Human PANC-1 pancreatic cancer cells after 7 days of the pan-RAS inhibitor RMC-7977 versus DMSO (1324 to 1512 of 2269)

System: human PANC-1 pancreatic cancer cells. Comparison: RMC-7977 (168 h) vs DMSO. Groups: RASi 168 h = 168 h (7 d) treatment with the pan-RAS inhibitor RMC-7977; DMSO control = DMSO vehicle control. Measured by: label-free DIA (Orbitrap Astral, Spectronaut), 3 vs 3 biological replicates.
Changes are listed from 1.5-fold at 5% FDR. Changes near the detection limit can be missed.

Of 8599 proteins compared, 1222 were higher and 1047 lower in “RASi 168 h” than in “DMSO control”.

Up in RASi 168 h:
symbol	fold	consistent_replicates
TRMT2B	1.8-fold	3/3
MACROD1	1.8-fold	3/3
MOV10	1.8-fold	3/3
KLHL22	1.8-fold	3/3
DLL3	1.8-fold	3/3
SERPINB1	1.8-fold	3/3
SPPL2A	1.8-fold	3/3
CTSF	1.8-fold	3/3
PCCA	1.8-fold	3/3
GBP2	1.8-fold	3/3
IDH1	1.8-fold	3/3
SH3BGRL	1.8-fold	3/3
PSME1	1.8-fold	3/3
LGALS8	1.8-fold	3/3
ACTMAP	1.8-fold	3/3
PLOD2	1.8-fold	3/3
ATP2B1	1.8-fold	3/3
TMEM65	1.8-fold	3/3
ERAP2	1.8-fold	3/3
SLC11A2	1.8-fold	3/3
SLC30A9	1.8-fold	3/3
ATP2B4	1.8-fold	3/3
PCCB	1.8-fold	3/3
HACL1	1.8-fold	3/3
PBDC1	1.8-fold	3/3
EVPL	1.8-fold	3/3
WWC3	1.8-fold	3/3
SCO2	1.8-fold	3/3
SNTB2	1.8-fold	3/3
SGK3	1.8-fold	3/3
ARSA	1.8-fold	3/3
PLCD3	1.8-fold	3/3
IFI30	1.8-fold	3/3
ROBO1	1.8-fold	3/3
MPST	1.8-fold	3/3
SLC35F5	1.8-fold	3/3
WFS1	1.8-fold	3/3
TMEM97	1.8-fold	3/3
CALCOCO1	1.8-fold	3/3
PLBD1	1.8-fold	3/3
PTPRJ	1.8-fold	3/3
PREP	1.8-fold	3/3
FKBP9	1.8-fold	3/3
COA3	1.8-fold	3/3
ACSF3	1.8-fold	3/3
ITFG1	1.8-fold	3/3
STAT3	1.8-fold	3/3
SDHC	1.8-fold	3/3
NFKBIA	1.8-fold	3/3
VPS13C	1.8-fold	3/3
OPTN	1.8-fold	3/3
TDRD9	1.8-fold	3/3
APPBP2	1.8-fold	3/3
OCLN	1.8-fold	3/3
PIK3R3	1.8-fold	3/3
MT-ND5	1.8-fold	3/3
ARHGEF6	1.8-fold	3/3
C1orf198	1.8-fold	3/3
MARCHF8	1.8-fold	3/3
CNK3/IPCEF1/CNKSR3	1.8-fold	3/3
FAT1	1.8-fold	3/3
ADGRG6	1.8-fold	3/3
MKRN1	1.8-fold	3/3
CYGB	1.8-fold	3/3
FCGRT	1.8-fold	3/3
NIPA1	1.8-fold	3/3
SYNGR3	1.8-fold	3/3
RAB23	1.8-fold	3/3
AACS	1.8-fold	3/3
YIPF1	1.8-fold	3/3
TXNRD2	1.8-fold	3/3
ADI1	1.8-fold	3/3
ACAD9	1.8-fold	3/3
PRKCZ	1.7-fold	3/3
IFI35	1.7-fold	3/3
HDHD3	1.7-fold	3/3
STING1	1.7-fold	3/3
ACOT13	1.7-fold	3/3
OPHN1	1.7-fold	3/3
SEC14L4	1.7-fold	3/3
AKR7A2	1.7-fold	3/3
NCSTN	1.7-fold	3/3
NPEPPS	1.7-fold	3/3
SYNGR2	1.7-fold	3/3
RRAGB	1.7-fold	3/3
ACAD8	1.7-fold	3/3
ECHDC3	1.7-fold	3/3
SS18L1	1.7-fold	3/3
LRP10	1.7-fold	3/3
HSD17B4	1.7-fold	3/3
ITPR2	1.7-fold	3/3
PRDX2	1.7-fold	3/3
NNT	1.7-fold	3/3
TPD52	1.7-fold	3/3

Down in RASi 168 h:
gene	fold	consistent_replicates
LIN52	1.7-fold	3/3
GMEB2	1.7-fold	3/3
CIB1	1.7-fold	3/3
ESF1	1.7-fold	3/3
TOE1	1.7-fold	3/3
NOSIP	1.7-fold	3/3
SS18L2	1.7-fold	3/3
POLD3	1.7-fold	3/3
ADAT2	1.7-fold	3/3
DDX18	1.7-fold	3/3
NDOR1	1.7-fold	3/3
MRTO4	1.7-fold	3/3
CEBPZ	1.7-fold	3/3
MIER3	1.7-fold	3/3
SMC5	1.7-fold	3/3
PHLDA1	1.7-fold	3/3
CFAP298	1.7-fold	3/3
OASL	1.7-fold	3/3
CHEK2	1.7-fold	3/3
ATF6	1.7-fold	3/3
PDCD11	1.7-fold	3/3
NEIL2	1.7-fold	3/3
TUT1	1.7-fold	3/3
RNF138	1.7-fold	3/3
ARHGAP31	1.7-fold	3/3
ELF2	1.7-fold	3/3
THADA	1.7-fold	3/3
ZNF292	1.7-fold	3/3
PRR12	1.7-fold	3/3
POLH	1.7-fold	3/3
GPN3	1.7-fold	3/3
NSMCE1	1.7-fold	3/3
TOR4A	1.7-fold	3/3
SMARCA1	1.7-fold	3/3
USP10	1.7-fold	3/3
NUFIP1	1.7-fold	3/3
EMG1	1.7-fold	3/3
CDKAL1	1.7-fold	3/3
HAUS1	1.7-fold	3/3
FAM107B	1.7-fold	3/3
ABCF2	1.7-fold	3/3
SENP5	1.7-fold	3/3
NOCT	1.7-fold	3/3
HERC3	1.7-fold	3/3
NTSR1	1.7-fold	3/3
NCAPH2	1.7-fold	3/3
SESN2	1.7-fold	3/3
FAM111B	1.7-fold	3/3
MAP4K2	1.7-fold	3/3
MLF2	1.7-fold	3/3
RRM2	1.7-fold	3/3
SMCHD1	1.7-fold	3/3
KATNA1	1.7-fold	3/3
YTHDF2	1.7-fold	3/3
KNTC1	1.7-fold	3/3
ALDH3B1	1.7-fold	3/3
ESRP2	1.7-fold	3/3
BRPF3	1.7-fold	3/3
DNAH1	1.7-fold	3/3
DDX56	1.7-fold	3/3
SELENON	1.7-fold	3/3
GEMIN4	1.7-fold	3/3
LIG1	1.7-fold	3/3
JADE3	1.7-fold	3/3
ATN1	1.7-fold	3/3
ZC3H8	1.7-fold	3/3
C2CD3	1.7-fold	3/3
STK17A	1.7-fold	3/3
BTRC	1.7-fold	3/3
RBPJ	1.7-fold	3/3
ZBTB11	1.7-fold	3/3
EML3	1.7-fold	3/3
TRMT1	1.7-fold	3/3
ADNP2	1.7-fold	3/3
WIZ	1.7-fold	3/3
RMND5B	1.7-fold	3/3
B4GALT4	1.7-fold	3/3
ALKBH2	1.7-fold	3/3
RAD51	1.7-fold	3/3
TTC4	1.7-fold	3/3
TRIM65	1.7-fold	3/3
PDCD2	1.7-fold	3/3
RRP36	1.7-fold	3/3
CEP78	1.7-fold	3/3
REXO4	1.7-fold	3/3
SREBF1	1.7-fold	3/3
NSUN5	1.7-fold	3/3
RRP8	1.7-fold	3/3
PLEKHH2	1.7-fold	3/3
UTP14C	1.7-fold	3/3
SBNO1	1.7-fold	3/3
TCF12	1.7-fold	3/3
HPF1	1.6-fold	3/3
DDX10	1.6-fold	3/3
ZMIZ2	1.6-fold	3/3